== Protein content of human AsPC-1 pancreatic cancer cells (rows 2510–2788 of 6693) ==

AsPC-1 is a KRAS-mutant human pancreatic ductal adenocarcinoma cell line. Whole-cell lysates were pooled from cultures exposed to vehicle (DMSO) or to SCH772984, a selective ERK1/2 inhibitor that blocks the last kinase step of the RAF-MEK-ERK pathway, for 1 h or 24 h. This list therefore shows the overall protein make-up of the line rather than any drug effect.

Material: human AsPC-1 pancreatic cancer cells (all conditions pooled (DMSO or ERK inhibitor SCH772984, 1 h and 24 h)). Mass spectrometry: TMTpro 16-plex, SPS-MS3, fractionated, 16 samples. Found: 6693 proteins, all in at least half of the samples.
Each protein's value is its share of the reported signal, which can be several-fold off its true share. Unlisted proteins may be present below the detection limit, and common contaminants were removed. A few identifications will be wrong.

2510. Neuroplastin (NPTN)  56 ppm
2511. Vacuolar fusion protein CCZ1 homolog (CCZ1/CCZ1B)  56 ppm
2512. Propionyl-CoA carboxylase beta chain, mitochondrial (PCCB)  56 ppm
2513. Ubiquitin-protein ligase E3C (UBE3C)  56 ppm
2514. Monocarboxylate transporter 1 (SLC16A1)  56 ppm
2515. Protein ERGIC-53 (LMAN1)  56 ppm
2516. Charged multivesicular body protein 5 (CHMP5)  56 ppm
2517. Cell division cycle protein 16 homolog (CDC16)  56 ppm
2518. Chromodomain-helicase-DNA-binding protein 8 (CHD8)  56 ppm
2519. Kinesin-like protein KIF2C (KIF2C)  56 ppm
2520. Epithelial discoidin domain-containing receptor 1 (DDR1)  56 ppm
2521. Peptidyl-prolyl cis-trans isomerase H (PPIH)  56 ppm
2522. BRCA1-associated protein (BRAP)  56 ppm
2523. Cytochrome b-c1 complex subunit 9 (UQCR10)  56 ppm
2524. Autophagy protein 5 (ATG5)  56 ppm
2525. Protein transport protein Sec61 subunit gamma (SEC61G)  56 ppm
2526. Leucine-rich repeat-containing protein 40 (LRRC40)  56 ppm
2527. Suppressor of tumorigenicity 14 protein (ST14)  55 ppm
2528. Adenylyl cyclase-associated protein 2 (CAP2)  55 ppm
2529. Serine/threonine-protein phosphatase 4 regulatory subunit 1 (PPP4R1)  55 ppm
2530. Lipid droplet-regulating VLDL assembly factor AUP1 (AUP1)  55 ppm
2531. Vacuolar protein sorting-associated protein 52 homolog (VPS52)  55 ppm
2532. TATA box-binding protein-associated factor RNA polymerase I subunit C (TAF1C)  55 ppm
2533. Small ribosomal subunit protein uS15m (MRPS15)  55 ppm
2534. Asparaginyl-tRNA synthetase (NARS2)  55 ppm
2535. 2-hydroxyacyl-CoA lyase 1 (HACL1)  55 ppm
2536. Actin-binding LIM protein 1 (ABLIM1)  55 ppm
2537. Guanine nucleotide-binding protein G(I)/G(S)/G(T) subunit beta-2 (GNB2)  55 ppm
2538. Mitochondrial dicarboxylate carrier (SLC25A10)  55 ppm
2539. Homeobox protein cut-like 1 (CUX1)  55 ppm
2540. FAST kinase domain-containing protein 2, mitochondrial (FASTKD2)  55 ppm
2541. Probable ATP-dependent RNA helicase DDX47 (DDX47)  55 ppm
2542. Deubiquitinating protein VCPIP1 (VCPIP1)  55 ppm
2543. TBC1 domain family member 9B (TBC1D9B)  55 ppm
2544. Serine/threonine-protein phosphatase 4 catalytic subunit (PPP4C)  55 ppm
2545. Condensin-2 complex subunit D3 (NCAPD3)  55 ppm
2546. Isocitrate dehydrogenase [NAD] subunit gamma, mitochondrial (IDH3G)  55 ppm
2547. Transcription initiation factor IIB (GTF2B)  55 ppm
2548. Growth hormone-inducible transmembrane protein (GHITM)  55 ppm
2549. Nesprin-2 (SYNE2)  55 ppm
2550. Pre-mRNA-splicing factor ATP-dependent RNA helicase PRP16 (DHX38)  55 ppm
2551. ATP-dependent RNA helicase DHX8 (DHX8)  55 ppm
2552. Clathrin light chain B (CLTB)  55 ppm
2553. Bromodomain adjacent to zinc finger domain protein 2A (BAZ2A)  55 ppm
2554. Peroxisomal bifunctional enzyme (EHHADH)  54 ppm
2555. Putative WAS protein family homolog 3 (WASH3P/WASH2P/WASHC1)  54 ppm
2556. Insulin receptor substrate 2 (IRS2)  54 ppm
2557. GTPase Era, mitochondrial (ERAL1)  54 ppm
2558. Alpha-globin transcription factor CP2 (TFCP2)  54 ppm
2559. Rho GTPase-activating protein 29 (ARHGAP29)  54 ppm
2560. Iron-sulfur clusters transporter ABCB7, mitochondrial (ABCB7)  54 ppm
2561. Pumilio homolog 3 (PUM3)  54 ppm
2562. NADPH:adrenodoxin oxidoreductase, mitochondrial (FDXR)  54 ppm
2563. Tetratricopeptide repeat protein 38 (TTC38)  54 ppm
2564. Glucocorticoid receptor (NR3C1)  54 ppm
2565. Charged multivesicular body protein 4a (CHMP4A)  54 ppm
2566. Ribonuclease P protein subunit p30 (RPP30)  54 ppm
2567. Ribonuclease P protein subunit p40 (RPP40)  54 ppm
2568. Cell division cycle protein 23 homolog (CDC23)  54 ppm
2569. BRI3-binding protein (BRI3BP)  54 ppm
2570. Crooked neck-like protein 1 (CRNKL1)  54 ppm
2571. Mitogen-activated protein kinase kinase kinase 20 (MAP3K20)  54 ppm
2572. Rho guanine nucleotide exchange factor 10 (ARHGEF10)  54 ppm
2573. Retinoblastoma-associated protein (RB1)  54 ppm
2574. Protein PAXX (PAXX)  54 ppm
2575. Tyrosine-protein kinase CSK (CSK)  54 ppm
2576. ER membrane protein complex subunit 3 (EMC3)  53 ppm
2577. General transcription factor IIH subunit 1 (GTF2H1)  53 ppm
2578. DNA mismatch repair protein Mlh1 (MLH1)  53 ppm
2579. Exosome complex component RRP43 (EXOSC8)  53 ppm
2580. Chitobiosyldiphosphodolichol beta-mannosyltransferase (ALG1)  53 ppm
2581. Serine/threonine-protein kinase PLK1 (PLK1)  53 ppm
2582. Serine/threonine-protein phosphatase 6 regulatory subunit 1 (PPP6R1)  53 ppm
2583. 1-acyl-sn-glycerol-3-phosphate acyltransferase epsilon (AGPAT5)  53 ppm
2584. Thymidine phosphorylase (TYMP)  53 ppm
2585. Protein prenyltransferase alpha subunit repeat-containing protein 1 (PTAR1)  53 ppm
2586. 2-oxoadipate dehydrogenase complex component E1 (DHTKD1)  53 ppm
2587. Replication termination factor 2 (RTF2)  53 ppm
2588. Chondroitin sulfate synthase 2 (CHPF)  53 ppm
2589. Putative lipid scramblase CLPTM1 (CLPTM1)  53 ppm
2590. La-related protein 7 (LARP7)  53 ppm
2591. Gamma-synuclein (SNCG)  53 ppm
2592. DDB1- and CUL4-associated factor 1 (DCAF1)  53 ppm
2593. Mitochondrial fission factor (MFF)  53 ppm
2594. TBC1 domain family member 10B (TBC1D10B)  53 ppm
2595. Monocarboxylate transporter 4 (SLC16A3)  53 ppm
2596. Nucleoplasmin-3 (NPM3)  53 ppm
2597. E3 ubiquitin-protein ligase HECTD1 (HECTD1)  53 ppm
2598. Sorting nexin-12 (SNX12)  53 ppm
2599. All-trans-retinol 13,14-reductase (RETSAT)  53 ppm
2600. Cleavage and polyadenylation specificity factor subunit 2 (CPSF2)  53 ppm
2601. Apoptosis-associated speck-like protein containing a CARD (PYCARD)  53 ppm
2602. Small ribosomal subunit protein mS40 (MRPS18B)  53 ppm
2603. Cleavage stimulation factor subunit 3 (CSTF3)  52 ppm
2604. Rab-like protein 6 (RABL6)  52 ppm
2605. Pterin-4-alpha-carbinolamine dehydratase (PCBD1)  52 ppm
2606. Transmembrane protein 33 (TMEM33)  52 ppm
2607. 55 kDa erythrocyte membrane protein (MPP1)  52 ppm
2608. Dihydroxyacetone phosphate acyltransferase (GNPAT)  52 ppm
2609. Protein FAM136A (FAM136A)  52 ppm
2610. RWD domain-containing protein 1 (RWDD1)  52 ppm
2611. Nucleolar protein 16 (NOP16)  52 ppm
2612. Mitogen-activated protein kinase 14 (MAPK14)  52 ppm
2613. DNA-directed RNA polymerases I and III subunit RPAC1 (POLR1C)  52 ppm
2614. Conserved oligomeric Golgi complex subunit 7 (COG7)  52 ppm
2615. DNA repair and recombination protein RAD54B (RAD54B)  52 ppm
2616. Alpha-2-macroglobulin receptor-associated protein (LRPAP1)  52 ppm
2617. AP-2 complex subunit sigma (AP2S1)  52 ppm
2618. 4'-phosphopantetheine phosphatase (PANK4)  52 ppm
2619. MICAL-like protein 2 (MICALL2)  52 ppm
2620. Kynureninase (KYNU)  52 ppm
2621. Prostaglandin reductase 1 (PTGR1)  52 ppm
2622. Transcriptional regulator QRICH1 (QRICH1)  52 ppm
2623. Protein PALS2 (PALS2)  52 ppm
2624. Kinesin-like protein KIF11 (KIF11)  52 ppm
2625. Midkine (MDK)  52 ppm
2626. Methylglutaconyl-CoA hydratase, mitochondrial (AUH)  52 ppm
2627. Gamma-tubulin complex component 6 (TUBGCP6)  52 ppm
2628. WD repeat-containing protein 74 (WDR74)  52 ppm
2629. Inositol hexakisphosphate and diphosphoinositol-pentakisphosphate kinase 2 (PPIP5K2)  52 ppm
2630. Serine/threonine-protein kinase PAK 4 (PAK4)  51 ppm
2631. Kinesin-like protein KIF3B (KIF3B)  51 ppm
2632. SWI/SNF-related matrix-associated actin-dependent regulator of chromatin subfamily D member 2 (SMARCD2)  51 ppm
2633. Cell adhesion molecule CEACAM1 (CEACAM1)  51 ppm
2634. DCN1-like protein 1 (DCUN1D1)  51 ppm
2635. Apoptosis regulator BAX (BAX)  51 ppm
2636. Atlastin-2 (ATL2)  51 ppm
2637. Neuronal-specific septin-3 (SEPTIN3)  51 ppm
2638. Lysophosphatidylserine lipase ABHD12 (ABHD12)  51 ppm
2639. Torsin-1A-interacting protein 2 (TOR1AIP2)  51 ppm
2640. Septin-8 (SEPTIN8)  51 ppm
2641. Exosome complex component RRP40 (EXOSC3)  51 ppm
2642. DENN domain-containing protein 4C (DENND4C)  51 ppm
2643. Nucleolar complex protein 3 homolog (NOC3L)  51 ppm
2644. TATA-binding protein-associated factor 172 (BTAF1)  51 ppm
2645. KN motif and ankyrin repeat domain-containing protein 2 (KANK2)  51 ppm
2646. Dihydropteridine reductase (QDPR)  51 ppm
2647. Cap-specific mRNA (nucleoside-2'-O-)-methyltransferase 1 (CMTR1)  51 ppm
2648. Nuclear pore glycoprotein p62 (NUP62)  51 ppm
2649. Threonine synthase-like 1 (THNSL1)  51 ppm
2650. Syntaxin-7 (STX7)  51 ppm
2651. Actin nucleation-promoting factor WASL (WASL)  51 ppm
2652. Beta-hexosaminidase subunit alpha (HEXA)  51 ppm
2653. RNA polymerase-associated protein RTF1 homolog (RTF1)  51 ppm
2654. BRISC and BRCA1-A complex member 2 (BABAM2)  51 ppm
2655. BAG family molecular chaperone regulator 3 (BAG3)  51 ppm
2656. Polyhomeotic-like protein 2 (PHC2)  51 ppm
2657. GTP-binding protein 1 (GTPBP1)  50 ppm
2658. Aromatic-L-amino-acid decarboxylase (DDC)  50 ppm
2659. FYVE, RhoGEF and PH domain-containing protein 4 (FGD4)  50 ppm
2660. Zinc finger CCCH domain-containing protein 14 (ZC3H14)  50 ppm
2661. Kelch repeat and BTB domain-containing protein 11 (KBTBD11)  50 ppm
2662. Tenascin (TNC)  50 ppm
2663. Cytoplasmic FMR1-interacting protein 2 (CYFIP2)  50 ppm
2664. Sideroflexin-3 (SFXN3)  50 ppm
2665. Lysosome-associated membrane glycoprotein 2 (LAMP2)  50 ppm
2666. CCR4-NOT transcription complex subunit 9 (CNOT9)  50 ppm
2667. NEDD8-activating enzyme E1 regulatory subunit (NAE1)  50 ppm
2668. E3 ubiquitin-protein ligase UHRF1 (UHRF1)  50 ppm
2669. Prolyl endopeptidase-like (PREPL)  50 ppm
2670. U5 small nuclear ribonucleoprotein 40 kDa protein (SNRNP40)  50 ppm
2671. Abscission/NoCut checkpoint regulator (ZFYVE19)  50 ppm
2672. Transcriptional regulator protein Pur-beta (PURB)  50 ppm
2673. Glycolipid transfer protein (GLTP)  50 ppm
2674. RNA-binding protein 8A (RBM8A)  50 ppm
2675. AP-3 complex subunit sigma-1 (AP3S1)  50 ppm
2676. TATA element modulatory factor (TMF1)  50 ppm
2677. Ankyrin repeat and SAM domain-containing protein 4B (ANKS4B)  50 ppm
2678. RNA-binding motif, single-stranded-interacting protein 2 (RBMS2)  50 ppm
2679. Cyclic AMP-dependent transcription factor ATF-7 (ATF7)  50 ppm
2680. CXXC motif containing zinc binding protein (CZIB)  50 ppm
2681. TBC1 domain family member 23 (TBC1D23)  50 ppm
2682. Remodeling and spacing factor 1 (RSF1)  50 ppm
2683. Zinc finger CCCH domain-containing protein 4 (ZC3H4)  50 ppm
2684. MOB-like protein phocein (MOB4)  50 ppm
2685. ATP-binding cassette sub-family F member 3 (ABCF3)  50 ppm
2686. Costars family protein ABRACL (ABRACL)  49 ppm
2687. Nucleolar protein 8 (NOL8)  49 ppm
2688. Serine/threonine-protein phosphatase 6 catalytic subunit (PPP6C)  49 ppm
2689. Non-histone chromosomal protein HMG-17 (HMGN2)  49 ppm
2690. Cytochrome P450 20A1 (CYP20A1)  49 ppm
2691. 60S ribosome subunit biogenesis protein NIP7 homolog (NIP7)  49 ppm
2692. Target of EGR1 protein 1 (TOE1)  49 ppm
2693. Ribonuclease H2 subunit A (RNASEH2A)  49 ppm
2694. NmrA-like family domain-containing protein 1 (NMRAL1)  49 ppm
2695. Interferon-induced protein with tetratricopeptide repeats 3 (IFIT3)  49 ppm
2696. NIF3-like protein 1 (NIF3L1)  49 ppm
2697. Actin-related protein 2/3 complex subunit 5-like protein (ARPC5L)  49 ppm
2698. Ceramide transfer protein (CERT1)  49 ppm
2699. Phosphatidylserine synthase 1 (PTDSS1)  49 ppm
2700. NADH-cytochrome b5 reductase 2 (CYB5R2)  49 ppm
2701. Glutaryl-CoA dehydrogenase, mitochondrial (GCDH)  49 ppm
2702. G2/mitotic-specific cyclin-B1 (CCNB1)  49 ppm
2703. [Pyruvate dehydrogenase [acetyl-transferring]]-phosphatase 1, mitochondrial (PDP1)  49 ppm
2704. Histone deacetylase 2 (HDAC2)  49 ppm
2705. Synapse-associated protein 1 (SYAP1)  49 ppm
2706. Translation initiation factor eIF2B subunit delta (EIF2B4)  49 ppm
2707. Tumor necrosis factor alpha-induced protein 2 (TNFAIP2)  49 ppm
2708. Rab GTPase-activating protein 1 (RABGAP1)  49 ppm
2709. Regulator of G-protein signaling 3 (RGS3)  49 ppm
2710. Nucleolysin TIAR (TIAL1)  49 ppm
2711. Kinetochore protein Spc25 (SPC25)  49 ppm
2712. Katanin p60 ATPase-containing subunit A-like 2 (KATNAL2)  49 ppm
2713. Spondin-1 (SPON1)  49 ppm
2714. Ribosome biogenesis protein NSA2 homolog (NSA2)  49 ppm
2715. Splicing factor 3B subunit 5 (SF3B5)  49 ppm
2716. U3 small nucleolar RNA-associated protein 18 homolog (UTP18)  49 ppm
2717. Alpha-1,3-mannosyl-glycoprotein 4-beta-N-acetylglucosaminyltransferase B (MGAT4B)  48 ppm
2718. Lys-63-specific deubiquitinase BRCC36 (BRCC3)  48 ppm
2719. Bcl-2-like protein 1 (BCL2L1)  48 ppm
2720. ATP-binding cassette sub-family C member 2 (ABCC2)  48 ppm
2721. NADH dehydrogenase [ubiquinone] 1 beta subcomplex subunit 6 (NDUFB6)  48 ppm
2722. 60S ribosomal export protein NMD3 (NMD3)  48 ppm
2723. Polycomb protein EED (EED)  48 ppm
2724. Actin-binding protein WASF2 (WASF2)  48 ppm
2725. Oxysterol-binding protein-related protein 9 (OSBPL9)  48 ppm
2726. Dynactin subunit 5 (DCTN5)  48 ppm
2727. Very-long-chain enoyl-CoA reductase (TECR)  48 ppm
2728. Neuropilin-1 (NRP1)  48 ppm
2729. ATP-dependent DNA/RNA helicase DHX36 (DHX36)  48 ppm
2730. V-type proton ATPase subunit S1 (ATP6AP1)  48 ppm
2731. Transmembrane protein 209 (TMEM209)  48 ppm
2732. pre-mRNA 3' end processing protein WDR33 (WDR33)  48 ppm
2733. Protein MEMO1 (MEMO1)  48 ppm
2734. DNA-directed RNA polymerases I, II, and III subunit RPABC5 (POLR2L)  48 ppm
2735. SR-related and CTD-associated factor 4 (SCAF4)  48 ppm
2736. WW domain-containing adapter protein with coiled-coil (WAC)  48 ppm
2737. Arginine/serine-rich coiled-coil protein 2 (RSRC2)  48 ppm
2738. GPI-anchor transamidase component PIGS (PIGS)  48 ppm
2739. Thioredoxin-interacting protein (TXNIP)  48 ppm
2740. E1A-binding protein p400 (EP400)  48 ppm
2741. Ras-associated and pleckstrin homology domains-containing protein 1 (RAPH1)  48 ppm
2742. Inositol-tetrakisphosphate 1-kinase (ITPK1)  48 ppm
2743. Telomeric repeat-binding factor 2-interacting protein 1 (TERF2IP)  48 ppm
2744. Kynurenine--oxoglutarate transaminase 3 (KYAT3)  48 ppm
2745. Endoplasmic reticulum lectin 1 (ERLEC1)  48 ppm
2746. Nucleoporin p58/p45 (NUP58)  48 ppm
2747. Thrombomodulin (THBD)  48 ppm
2748. UPF0449 protein C19orf25 (C19orf25)  48 ppm
2749. Activating signal cointegrator 1 complex subunit 3 (ASCC3)  48 ppm
2750. Pyruvate dehydrogenase phosphatase regulatory subunit, mitochondrial (PDPR)  48 ppm
2751. Rho GTPase-activating protein 27 (ARHGAP27)  48 ppm
2752. Oxysterol-binding protein-related protein 10 (OSBPL10)  48 ppm
2753. 3-phosphoinositide-dependent protein kinase 1 (PDPK1/PDPK2P)  48 ppm
2754. Vinexin (SORBS3)  48 ppm
2755. Kanadaptin (SLC4A1AP)  48 ppm
2756. DNA-directed RNA polymerase III subunit RPC2 (POLR3B)  48 ppm
2757. Formin-binding protein 1-like (FNBP1L)  48 ppm
2758. Leucine-rich repeat and WD repeat-containing protein 1 (LRWD1)  48 ppm
2759. Proto-oncogene tyrosine-protein kinase Src (SRC)  48 ppm
2760. NADH dehydrogenase [ubiquinone] 1 alpha subcomplex subunit 2 (NDUFA2)  47 ppm
2761. Protein farnesyltransferase/geranylgeranyltransferase type-1 subunit alpha (FNTA)  47 ppm
2762. SR-related and CTD-associated factor 8 (SCAF8)  47 ppm
2763. Ketosamine-3-kinase (FN3KRP)  47 ppm
2764. E3 ubiquitin-protein ligase TRIM56 (TRIM56)  47 ppm
2765. Methylthioribose-1-phosphate isomerase (MRI1)  47 ppm
2766. Overexpressed in colon carcinoma 1 protein (OCC1)  47 ppm
2767. Transcriptional repressor protein YY1 (YY1)  47 ppm
2768. AP-1 complex subunit gamma-like 2 (AP1G2)  47 ppm
2769. Multiple inositol polyphosphate phosphatase 1 (MINPP1)  47 ppm
2770. Protein TASOR (TASOR)  47 ppm
2771. Serine/threonine-protein kinase VRK1 (VRK1)  47 ppm
2772. Innate immunity activator protein (INAVA)  47 ppm
2773. Cyclin-dependent kinase 5 (CDK5)  47 ppm
2774. Phosphatidylinositol 5-phosphate 4-kinase type-2 gamma (PIP4K2C)  47 ppm
2775. Fatty acid-binding protein 5 (FABP5)  47 ppm
2776. KH domain-containing RNA-binding protein QKI (QKI)  47 ppm
2777. ATP synthase F(0) complex subunit f, mitochondrial (ATP5MF)  47 ppm
2778. Ubiquitin-like-conjugating enzyme ATG3 (ATG3)  47 ppm
2779. Cold-inducible RNA-binding protein (CIRBP)  47 ppm
2780. Formin-like protein 2 (FMNL2)  47 ppm
2781. Proteasome inhibitor PI31 subunit (PSMF1)  47 ppm
2782. Peptidyl-prolyl cis-trans isomerase-like 1 (PPIL1)  47 ppm
2783. Replication factor C subunit 3 (RFC3)  47 ppm
2784. Mitotic spindle assembly checkpoint protein MAD2A (MAD2L1)  47 ppm
2785. Vacuolar protein-sorting-associated protein 36 (VPS36)  47 ppm
2786. Bifunctional coenzyme A synthase (COASY)  47 ppm
2787. Anaphase-promoting complex subunit 5 (ANAPC5)  47 ppm
2788. Transmembrane 4 L6 family member 4 (TM4SF4)  47 ppm